**Escherichia coli nagE (PTS system N-acetylglucosamine-specific EIICBA component)**

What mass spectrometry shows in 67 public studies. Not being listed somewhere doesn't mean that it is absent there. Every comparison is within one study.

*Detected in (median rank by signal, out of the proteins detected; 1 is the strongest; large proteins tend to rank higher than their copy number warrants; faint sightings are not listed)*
biofilm; #410 of 2100 (2 studies, 410 to 420)
cultured cells; #630 of 1800 (55 studies, middle half 440 to 840)
cultured cells (Escherichia coli with Piromyces finnis); #610 of 1600 (1 study)
cultured cells (Escherichia coli with Eggerthella lenta); #710 of 1300 (1 study)
cultured cells (Escherichia coli with Escherichia virus T7); #1100 of 2700 (1 study)
cultured cells (Escherichia coli with Escherichia phage hildybeyeler); #1100 of 2400 (1 study)

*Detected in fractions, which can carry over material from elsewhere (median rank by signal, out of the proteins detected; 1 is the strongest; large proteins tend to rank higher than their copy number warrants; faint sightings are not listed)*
cultured cells, membrane vesicles, gradient fraction 4; #91 of 2000 (1 study)
cultured cells, Tris/Triton X-100-soluble fraction; #59 of 820 (1 study)
cultured cells, membrane vesicles, gradient fraction 3; #100 of 1600 (1 study)
cultured cells, membrane vesicles, gradient fraction 5; #120 of 2000 (1 study)
cultured cells, membranes; #120 of 1600 (2 studies, 58 to 190)
cultured cells, insoluble fraction; #160 of 2000 (2 studies, 81 to 240)
cultured cells, Tris/SDS-soluble fraction; #98 of 650 (1 study)
cultured cells, membrane vesicles, gradient fraction 6; #170 of 2000 (1 study)
cultured cells, membrane vesicles, gradient fraction 7; #220 of 2000 (1 study)
cultured cells, membrane vesicles, gradient fraction 11; #230 of 1900 (1 study)
cultured cells, membrane vesicles, gradient fraction 8; #290 of 2000 (1 study)
cultured cells, inclusion bodies; #260 of 1100 (1 study)
culture medium (Escherichia phage lambda with Escherichia coli); #360 of 1500 (1 study)
cultured cells, protein aggregates; #580 of 2400 (1 study)

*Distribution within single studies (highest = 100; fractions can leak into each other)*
fractions of cultured cells: membrane vesicles, gradient fraction 4 100, membrane vesicles, gradient fraction 3 82, membrane vesicles, gradient fraction 5 73, membrane vesicles, gradient fraction 2 56, down to membrane vesicles 27
fractions of cultured cells: Tris/Triton X-100-soluble fraction 100, Tris/SDS-soluble fraction 56, Tris-soluble fraction 1

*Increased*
L31 deletion vs wild type, in Escherichia coli K-12 MG1655 cells: 1.8-fold (n=3)
editing-deficient IleRS vs wild-type IleRS, both with clpB deletion and norvaline added, in Escherichia coli K-12 cells: 1.6-fold (n=4)
90 min outgrowth vs stationary phase (0 min), in Escherichia coli K-12 cells growing in LB: 2-fold (n=2)
hfq deletion vs wild type, in Escherichia coli K-12 MG1655 cells grown in Gutnick minimal medium and nitrogen-starved for 24 h: 1.4-fold (n=3)
mnmA deletion vs wild type, in Escherichia coli BW25113 cells grown anaerobically in LB with nitrate: 1.8-fold (n=3)
K4M-derived strains (cnFDH) vs K4e parent (psFDH), during mevalonate production, in formatotrophic engineered Escherichia coli strains carrying a mevalonate pathway plasmid, grown on formate and glucose: 3.2-fold (n=4)
K4M* strain vs K4e parental strain, during mevalonate production, in engineered formatotrophic Escherichia coli K4 strains carrying the mevalonate pathway plasmid: 2.5-fold (n=4)
evolved K4Me1 vs K4e parental strain, during mevalonate production, in engineered formatotrophic Escherichia coli K4 strains carrying the mevalonate pathway plasmid: 5.2-fold (n=4)
evolved K4Me2 vs K4e parental strain, during mevalonate production, in engineered formatotrophic Escherichia coli K4 strains carrying the mevalonate pathway plasmid: 3.1-fold (n=4)
evolved K4Me1 vs K4e parental strain, in engineered formatotrophic Escherichia coli K4 strains: 3-fold (n=3)
evolved K4Me2 vs K4e parental strain, in engineered formatotrophic Escherichia coli K4 strains: 2-fold (n=3)
lyophilized vs flash-frozen cell pellets before bead-beating, in cultured Escherichia coli K-12 MG1655 cells grown in LB broth: 11-fold (n=5)

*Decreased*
pta mutant vs wild type, in Escherichia coli cells: 1.9-fold (n=3)
dnaKJ deletion vs wild type, in Escherichia coli MG1655 cells grown in LB: 1.7-fold (n=2)
dnaKJ and lon deletion vs wild type, in Escherichia coli MG1655 cells grown in LB: 1.6-fold (n=2)
nanopillar surface NW-850-5 vs smooth titanium control surface, in Escherichia coli K12 cells recovered from titanium discs after 24 h: 1.9-fold (n=3)
nitroxoline-resistant mutant M1 vs wild type, in Escherichia coli ATCC 25922 grown to early stationary phase in Mueller-Hinton broth: 2-fold (n=4)
nitroxoline-resistant mutant M10 vs wild type, in Escherichia coli ATCC 25922 grown to early stationary phase in Mueller-Hinton broth: 3-fold (n=4)
lon E240K suppressor vs rnpA49 parent, both at 30 C, in Escherichia coli K-12 MG1655 cultures: 1.7-fold (n=2)
lon E240K suppressor vs rnpA49 parent, both at 40 C, in Escherichia coli K-12 MG1655 cultures: 1.5-fold (n=2)
5x rnpA49 amplification vs rnpA49 parent, both at 30 C, in Escherichia coli K-12 MG1655 cultures: 1.5-fold (n=2)
5x rnpA49 amplification vs rnpA49 parent, both at 40 C, in Escherichia coli K-12 MG1655 cultures: 1.5-fold (n=2)
corramycin (0.125x MIC) vs DMSO, in Escherichia coli ATCC 25922 cells grown in LB to early stationary phase: 1.8-fold (n=4)
Resc4 expression vs natural metC expression, in soluble fraction of E. coli delta metC cells grown in minimal medium to stationary phase: 2-fold (n=3)

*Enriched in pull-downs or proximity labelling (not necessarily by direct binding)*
PpiD-SPA pull-down vs control pull-down, in anti-FLAG pull-downs of peptidisc-reconstituted membrane proteome from Escherichia coli K-12 cells: 14-fold (n=6)
SecY-SPA pull-down vs control pull-down, in anti-FLAG pull-downs of peptidisc-reconstituted membrane proteome from Escherichia coli K-12 cells: 22-fold (n=3)

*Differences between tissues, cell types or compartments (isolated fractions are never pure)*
Tris/Triton X-100-soluble fraction vs Tris-soluble fraction, in Escherichia coli K-12 MG1655 cells grown in LB to early stationary phase: 240-fold higher (n=3)
Tris/SDS-soluble fraction vs Tris-soluble fraction, in Escherichia coli K-12 MG1655 cells grown in LB to early stationary phase: 83-fold higher (n=3)